**TG 59:10**

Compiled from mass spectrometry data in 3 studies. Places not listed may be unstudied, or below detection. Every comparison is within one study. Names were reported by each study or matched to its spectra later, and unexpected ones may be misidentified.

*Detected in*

• liver (Mus musculus) — 2 studies
• blood plasma (Homo sapiens) — 1 study
• blood plasma (Rattus norvegicus) — 1 study